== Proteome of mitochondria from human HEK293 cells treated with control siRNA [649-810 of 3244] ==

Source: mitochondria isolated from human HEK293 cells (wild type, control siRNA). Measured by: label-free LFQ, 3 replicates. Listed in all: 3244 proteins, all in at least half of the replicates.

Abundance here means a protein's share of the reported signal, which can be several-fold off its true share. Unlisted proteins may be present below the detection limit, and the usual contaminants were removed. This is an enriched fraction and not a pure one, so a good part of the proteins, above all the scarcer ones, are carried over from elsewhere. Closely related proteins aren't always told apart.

649. PCK2, Phosphoenolpyruvate carboxykinase [GTP], mitochondrial [Q16822] — 0.029%, known location: mitochondrion
650. COLGALT1, Procollagen galactosyltransferase 1 [Q8NBJ5] — 0.029%, known location: endoplasmic reticulum
651. KRT19, Keratin, type I cytoskeletal 19 [P08727] — 0.029%
652. RPL22, Large ribosomal subunit protein eL22 [P35268] — 0.028%, known location: cytoplasm
653. P4HA1, Prolyl 4-hydroxylase subunit alpha-1 [P13674] — 0.028%, known location: endoplasmic reticulum
654. MALSU1, Mitochondrial assembly of ribosomal large subunit protein 1 [Q96EH3] — 0.028%, known location: mitochondrion
655. CCDC51, Mitochondrial potassium channel [Q96ER9] — 0.028%, known location: mitochondrion
656. RPL15, Large ribosomal subunit protein eL15 [P61313] — 0.028%, known location: cytoplasm
657. THNSL1, Threonine synthase-like 1 [Q8IYQ7] — 0.028%
658. HNRNPL, Heterogeneous nuclear ribonucleoprotein L [P14866] — 0.028%, known location: nucleus and nucleoplasm
659. CORO7/PAM16, Coronin-7 [P57737] — 0.028%, known location: Golgi and cytoplasmic vesicle
660. PTK7, Inactive tyrosine-protein kinase 7 [Q13308] — 0.028%, known location: membrane and cell junction
661. ACTR3, Actin-related protein 3 [P61158] — 0.028%, known location: cytoplasm and cytoskeleton
662. ALG1, Chitobiosyldiphosphodolichol beta-mannosyltransferase [Q9BT22] — 0.028%, known location: endoplasmic reticulum
663. CYB5R1, NADH-cytochrome b5 reductase 1 [Q9UHQ9] — 0.028%, known location: membrane
664. AP2A2, AP-2 complex subunit alpha-2 [O94973] — 0.028%, known location: cell membrane and membrane
665. MRM3, rRNA methyltransferase 3, mitochondrial [Q9HC36] — 0.028%, known location: mitochondrion
666. TJP1, Tight junction protein 1 [Q07157] — 0.028%, known location: cell membrane and cell junction
667. TCP1, T-complex protein 1 subunit alpha [P17987] — 0.028%, known location: cytoplasm and cytosol
668. HINT2, Adenosine 5'-monophosphoramidase HINT2 [Q9BX68] — 0.028%, known location: mitochondrion
669. RPL18A, Large ribosomal subunit protein eL20 [Q02543] — 0.028%, known location: cytoplasm
670. RPLP1, Large ribosomal subunit protein P1 [P05386] — 0.028%
671. RPS2, Small ribosomal subunit protein uS5 [P15880] — 0.028%, known location: cytoplasm and nucleus
672. RPS4X, Small ribosomal subunit protein eS4, X isoform [P62701] — 0.028%, known location: cytoplasm and nucleus
673. ALDH9A1, 4-trimethylaminobutyraldehyde dehydrogenase [P49189] — 0.028%, known location: cytoplasm and cytosol
674. FLOT1, Flotillin-1 [O75955] — 0.028%, known location: cell membrane and endosome
675. ERP29, Endoplasmic reticulum resident protein 29 [P30040] — 0.028%, known location: endoplasmic reticulum and melanosome
676. DNASE2, Deoxyribonuclease-2-alpha [O00115] — 0.027%, known location: lysosome
677. BPHL, Serine hydrolase BPHL [Q86WA6] — 0.027%, known location: mitochondrion
678. ACSS1, Acetyl-coenzyme A synthetase 2-like, mitochondrial [Q9NUB1] — 0.027%, known location: mitochondrion
679. PRCP, Lysosomal Pro-X carboxypeptidase [P42785] — 0.027%, known location: lysosome
680. MRPL54, Large ribosomal subunit protein mL54 [Q6P161] — 0.027%, known location: mitochondrion
681. RPL10, Large ribosomal subunit protein uL16 [P27635] — 0.027%, known location: cytoplasm
682. SSR1, Translocon-associated protein subunit alpha [P43307] — 0.027%, known location: endoplasmic reticulum
683. DSG2, Desmoglein-2 [Q14126] — 0.027%, known location: cell membrane and cell junction
684. HNRNPD, Heterogeneous nuclear ribonucleoprotein D0 [Q14103] — 0.027%, known location: nucleus and cytoplasm
685. GNS, N-acetylglucosamine-6-sulfatase [P15586] — 0.027%, known location: lysosome
686. ALDH3A2, Aldehyde dehydrogenase family 3 member A2 [P51648] — 0.027%, known location: microsome membrane and endoplasmic reticulum
687. NDUFC2, NADH dehydrogenase [ubiquinone] 1 subunit C2 [O95298] — 0.027%, known location: mitochondrion
688. ABCD3, ATP-binding cassette sub-family D member 3 [P28288] — 0.027%, known location: peroxisome
689. COQ9, Ubiquinone biosynthesis protein COQ9, mitochondrial [O75208] — 0.026%, known location: mitochondrion
690. SDF4, 45 kDa calcium-binding protein [Q9BRK5] — 0.026%, known location: Golgi and cytoplasm
691. RAB21, Ras-related protein Rab-21 [Q9UL25] — 0.026%, known location: endoplasmic reticulum and Golgi
692. NDUFB7, NADH dehydrogenase [ubiquinone] 1 beta subcomplex subunit 7 [P17568] — 0.026%, known location: mitochondrion
693. RPS12, Small ribosomal subunit protein eS12 [P25398] — 0.026%, known location: cytoplasm and nucleus
694. BANF1, Barrier-to-autointegration factor [O75531] — 0.026%, known location: nucleus and chromosome
695. SCO1, Protein SCO1 homolog, mitochondrial [O75880] — 0.026%, known location: mitochondrion
696. SACM1L, Phosphatidylinositol-3-phosphatase SAC1 [Q9NTJ5] — 0.026%, known location: endoplasmic reticulum and Golgi
697. PPT1, Palmitoyl-protein thioesterase 1 [P50897] — 0.026%, known location: lysosome and secreted
698. SRPRA, Signal recognition particle receptor subunit alpha [P08240] — 0.026%, known location: endoplasmic reticulum
699. TUBB2B, Tubulin beta-2B chain [Q9BVA1] — 0.026%, known location: cytoplasm and cytoskeleton
700. NAMPT, Nicotinamide phosphoribosyltransferase [P43490] — 0.026%, known location: nucleus and cytoplasm
701. MARS2, Methionine--tRNA ligase, mitochondrial [Q96GW9] — 0.026%, known location: mitochondrion
702. RPS3, Small ribosomal subunit protein uS3 [P23396] — 0.026%, known location: cytoplasm and nucleus
703. SCAMP3, Secretory carrier-associated membrane protein 3 [O14828] — 0.026%, known location: membrane
704. UFL1, E3 UFM1-protein ligase 1 [O94874] — 0.026%, known location: endoplasmic reticulum and cytoplasm
705. IGF2BP1, Insulin-like growth factor 2 mRNA-binding protein 1 [Q9NZI8] — 0.026%, known location: nucleus and cytoplasm
706. LIN7C, Protein lin-7 homolog C [Q9NUP9] — 0.026%, known location: cell membrane and basolateral cell membrane
707. RTN3, Reticulon-3 [O95197] — 0.026%, known location: endoplasmic reticulum and Golgi
708. COQ8B, Atypical kinase COQ8B, mitochondrial [Q96D53] — 0.026%, known location: mitochondrion and cytoplasm
709. GNG12, Guanine nucleotide-binding protein G(I)/G(S)/G(O) subunit gamma-12 [Q9UBI6] — 0.026%, known location: cell membrane
710. BCS1L, Mitochondrial chaperone BCS1 [Q9Y276] — 0.026%, known location: mitochondrion
711. DDX5, Probable ATP-dependent RNA helicase DDX5 [P17844] — 0.026%, known location: nucleus and nucleolus
712. MAIP1, m-AAA protease-interacting protein 1, mitochondrial [Q8WWC4] — 0.025%, known location: mitochondrion
713. CADM1, Cell adhesion molecule 1 [Q9BY67] — 0.025%, known location: cell membrane and synapse
714. SLC35A4, SLC35A4 upstream open reading frame protein [L0R6Q1] — 0.025%, known location: mitochondrion
715. EIF4G1, Eukaryotic translation initiation factor 4 gamma 1 [Q04637] — 0.025%, known location: cytoplasm and nucleus
716. DHODH, Dihydroorotate dehydrogenase (quinone), mitochondrial [Q02127] — 0.025%, known location: mitochondrion
717. ECSIT, Evolutionarily conserved signaling intermediate in Toll pathway, mitochondrial [Q9BQ95] — 0.025%, known location: cytoplasm and nucleus
718. NLN, Neurolysin, mitochondrial [Q9BYT8] — 0.025%, known location: mitochondrion and cytoplasm
719. ERO1A, ERO1-like protein alpha [Q96HE7] — 0.025%, known location: endoplasmic reticulum and Golgi
720. UQCC1, Ubiquinol-cytochrome c reductase complex assembly factor 1 [Q9NVA1] — 0.025%, known location: mitochondrion and cytoplasmic vesicle
721. DDX28, Probable ATP-dependent RNA helicase DDX28 [Q9NUL7] — 0.025%, known location: nucleus and mitochondrion
722. ERLIN2, Erlin-2 [O94905] — 0.025%, known location: endoplasmic reticulum
723. COX6A1, Cytochrome c oxidase subunit 6A1, mitochondrial [P12074] — 0.025%, known location: mitochondrion
724. HLA-C, HLA class I histocompatibility antigen, C alpha chain [P10321] — 0.025%, known location: cell membrane and endoplasmic reticulum
725. MRPL41, Large ribosomal subunit protein mL41 [Q8IXM3] — 0.025%, known location: mitochondrion
726. DHX9, ATP-dependent RNA helicase A [Q08211] — 0.025%, known location: nucleus and nucleoplasm
727. KHSRP, Far upstream element-binding protein 2 [Q92945] — 0.025%, known location: nucleus and cytoplasm
728. GTPBP10, GTP-binding protein 10 [A4D1E9] — 0.025%, known location: nucleus and nucleolus
729. COQ5, 2-methoxy-6-polyprenyl-1,4-benzoquinol methylase, mitochondrial [Q5HYK3] — 0.025%, known location: mitochondrion
730. NT5C3A, Cytosolic 5'-nucleotidase 3A [Q9H0P0] — 0.025%, known location: cytoplasm and endoplasmic reticulum
731. IARS1, Isoleucine--tRNA ligase, cytoplasmic [P41252] — 0.024%, known location: cytoplasm and cytosol
732. SURF4, Surfeit locus protein 4 [O15260] — 0.024%, known location: endoplasmic reticulum and Golgi
733. ABCB7, Iron-sulfur clusters transporter ABCB7, mitochondrial [O75027] — 0.024%, known location: mitochondrion
734. DYNC1I2, Cytoplasmic dynein 1 intermediate chain 2 [Q13409] — 0.024%, known location: cytoplasm and cytoskeleton
735. NUP93, Nuclear pore complex protein Nup93 [Q8N1F7] — 0.024%, known location: nucleus and nuclear pore complex
736. PRDX6, Peroxiredoxin-6 [P30041] — 0.024%, known location: cytoplasm and lysosome
737. ISOC2, Isochorismatase domain-containing protein 2 [Q96AB3] — 0.024%, known location: cytoplasm and nucleus
738. MTDH, Protein LYRIC [Q86UE4] — 0.024%, known location: endoplasmic reticulum and nucleus
739. ACOT13, Acyl-coenzyme A thioesterase 13 [Q9NPJ3] — 0.024%, known location: cytoplasm and cytosol
740. IBA57, Iron-sulfur cluster assembly factor IBA57, mitochondrial [Q5T440] — 0.024%, known location: mitochondrion
741. SFXN3, Sideroflexin-3 [Q9BWM7] — 0.024%, known location: mitochondrion
742. MRPL16, Large ribosomal subunit protein uL16m [Q9NX20] — 0.024%, known location: mitochondrion
743. GALNT2, Polypeptide N-acetylgalactosaminyltransferase 2 [Q10471] — 0.024%, known location: Golgi and secreted
744. SYNCRIP, Heterogeneous nuclear ribonucleoprotein Q [O60506] — 0.024%, known location: cytoplasm and microsome
745. RAB14, Ras-related protein Rab-14 [P61106] — 0.024%, known location: recycling endosome and early endosome membrane
746. SFPQ, Splicing factor, proline- and glutamine-rich [P23246] — 0.024%, known location: nucleus and cytoplasm
747. MRPL1, Large ribosomal subunit protein uL1m [Q9BYD6] — 0.024%, known location: mitochondrion
748. NDUFB8, NADH dehydrogenase [ubiquinone] 1 beta subcomplex subunit 8, mitochondrial [O95169] — 0.024%, known location: mitochondrion
749. RPL11, Large ribosomal subunit protein uL5 [P62913] — 0.024%, known location: nucleus and nucleolus
750. PTGES2, Prostaglandin E synthase 2 [Q9H7Z7] — 0.024%, known location: Golgi and cytoplasm
751. PDE12, 2',5'-phosphodiesterase 12 [Q6L8Q7] — 0.024%, known location: mitochondrion
752. TIMM10, Mitochondrial import inner membrane translocase subunit Tim10 [P62072] — 0.024%, known location: mitochondrion
753. NUP210, Nuclear pore membrane glycoprotein 210 [Q8TEM1] — 0.024%, known location: nucleus and nuclear pore complex
754. PAICS, Bifunctional phosphoribosylaminoimidazole carboxylase/phosphoribosylaminoimidazole succinocarboxamide synthetase [P22234] — 0.024%
755. RPS18, Small ribosomal subunit protein uS13 [P62269] — 0.024%, known location: cytoplasm
756. UBA1, Ubiquitin-like modifier-activating enzyme 1 [P22314] — 0.024%, known location: cytoplasm and mitochondrion
757. EXD2, Exonuclease 3'-5' domain-containing protein 2 [Q9NVH0] — 0.023%, known location: mitochondrion and nucleus
758. PDLIM1, PDZ and LIM domain protein 1 [O00151] — 0.023%, known location: cytoplasm and cytoskeleton
759. APOO, MICOS complex subunit MIC26 [Q9BUR5] — 0.023%, known location: mitochondrion and secreted
760. GNB2, Guanine nucleotide-binding protein G(I)/G(S)/G(T) subunit beta-2 [P62879] — 0.023%, known location: cytoplasm and perinuclear region
761. PCM1, Pericentriolar material 1 protein [Q15154] — 0.023%, known location: cytoplasm and cytoskeleton
762. FASTKD5, FAST kinase domain-containing protein 5, mitochondrial [Q7L8L6] — 0.023%, known location: mitochondrion
763. TTN, Titin [Q8WZ42] — 0.023%, known location: cytoplasm and nucleus
764. NDUFAF1, Complex I intermediate-associated protein 30, mitochondrial [Q9Y375] — 0.023%, known location: mitochondrion
765. MRPS26, Small ribosomal subunit protein mS26 [Q9BYN8] — 0.023%, known location: mitochondrion
766. MRPS14, Small ribosomal subunit protein uS14m [O60783] — 0.023%, known location: mitochondrion
767. CAPZA1, F-actin-capping protein subunit alpha-1 [P52907] — 0.023%, known location: cytoplasm and cytoskeleton
768. NSDHL, Sterol-4-alpha-carboxylate 3-dehydrogenase, decarboxylating [Q15738] — 0.023%, known location: endoplasmic reticulum and lipid droplet
769. PLP2, Proteolipid protein 2 [Q04941] — 0.023%, known location: membrane
770. DCXR, L-xylulose reductase [Q7Z4W1] — 0.023%, known location: membrane
771. MRPL43, Large ribosomal subunit protein mL43 [Q8N983] — 0.023%, known location: mitochondrion
772. MRPS24, Small ribosomal subunit protein uS3m [Q96EL2] — 0.023%, known location: mitochondrion
773. EARS2, Nondiscriminating glutamyl-tRNA synthetase EARS2, mitochondrial [Q5JPH6] — 0.023%, known location: mitochondrion
774. DNMT1, DNA (cytosine-5)-methyltransferase 1 [P26358] — 0.023%, known location: nucleus
775. CYB5A, Cytochrome b5 [P00167] — 0.023%, known location: endoplasmic reticulum and microsome membrane
776. NONO, Non-POU domain-containing octamer-binding protein [Q15233] — 0.023%, known location: nucleus and nucleolus
777. PACSIN2, Protein kinase C and casein kinase substrate in neurons protein 2 [Q9UNF0] — 0.023%, known location: cytoplasm and cytoskeleton
778. KARS1, Lysine--tRNA ligase [Q15046] — 0.023%, known location: cytoplasm and cytosol
779. PCCA, Propionyl-CoA carboxylase alpha chain, mitochondrial [P05165] — 0.023%, known location: mitochondrion
780. APMAP, Adipocyte plasma membrane-associated protein [Q9HDC9] — 0.022%, known location: membrane
781. CDK1, Cyclin-dependent kinase 1 [P06493] — 0.022%, known location: nucleus and cytoplasm
782. SLC25A12, Electrogenic aspartate/glutamate antiporter SLC25A12, mitochondrial [O75746] — 0.022%, known location: mitochondrion
783. ARG2, Arginase-2, mitochondrial [P78540] — 0.022%, known location: mitochondrion
784. PLBD2, Putative phospholipase B-like 2 [Q8NHP8] — 0.022%, known location: lysosome
785. TIMMDC1, Complex I assembly factor TIMMDC1, mitochondrial [Q9NPL8] — 0.022%, known location: mitochondrion
786. BAK1, Bcl-2 homologous antagonist/killer [Q16611] — 0.022%, known location: mitochondrion
787. NUCB1, Nucleobindin-1 [Q02818] — 0.022%, known location: Golgi and cytoplasm
788. SEC22B, Vesicle-trafficking protein SEC22b [O75396] — 0.022%, known location: endoplasmic reticulum and Golgi
789. VCL, Vinculin [P18206] — 0.022%, known location: cell membrane and cell junction
790. RANBP1, Ran-specific GTPase-activating protein [P43487] — 0.022%
791. TMX1, Thioredoxin-related transmembrane protein 1 [Q9H3N1] — 0.022%, known location: endoplasmic reticulum and mitochondrion
792. RPS14, Small ribosomal subunit protein uS11 [P62263] — 0.022%, known location: cytoplasm and nucleus
793. IKBIP, Inhibitor of nuclear factor kappa-B kinase-interacting protein [Q70UQ0] — 0.022%, known location: endoplasmic reticulum
794. TIMM8A, Mitochondrial import inner membrane translocase subunit Tim8 A [O60220] — 0.022%, known location: mitochondrion
795. NAXE, NAD(P)H-hydrate epimerase [Q8NCW5] — 0.022%, known location: mitochondrion and secreted
796. MFN2, Mitofusin-2 [O95140] — 0.022%, known location: mitochondrion
797. COX17, Cytochrome c oxidase copper chaperone [Q14061] — 0.022%, known location: mitochondrion and cytoplasm
798. KPNA2, Importin subunit alpha-1 [P52292] — 0.022%, known location: cytoplasm and nucleus
799. MANF, Mesencephalic astrocyte-derived neurotrophic factor [P55145] — 0.022%, known location: secreted and endoplasmic reticulum
800. GCSH, Glycine cleavage system H protein, mitochondrial [P23434] — 0.022%, known location: mitochondrion
801. NDUFB6, NADH dehydrogenase [ubiquinone] 1 beta subcomplex subunit 6 [O95139] — 0.022%, known location: mitochondrion
802. RPS19, Small ribosomal subunit protein eS19 [P39019] — 0.022%, known location: cytoplasm and nucleus
803. MCCC1, Methylcrotonoyl-CoA carboxylase subunit alpha, mitochondrial [Q96RQ3] — 0.022%, known location: mitochondrion
804. RPL24, Large ribosomal subunit protein eL24 [P83731] — 0.022%, known location: cytoplasm
805. MRPL23, Large ribosomal subunit protein uL23m [Q16540] — 0.022%, known location: mitochondrion
806. LYPLA1, Acyl-protein thioesterase 1 [O75608] — 0.022%, known location: cytoplasm and cell membrane
807. SEPTIN7, Septin-7 [Q16181] — 0.021%, known location: cytoplasm and chromosome
808. EMD, Emerin [P50402] — 0.021%, known location: nucleus
809. PALS2, Protein PALS2 [Q9NZW5] — 0.021%, known location: membrane
810. EIF2S2, Eukaryotic translation initiation factor 2 subunit 2 [P20042] — 0.021%, known location: cytoplasm and cytosol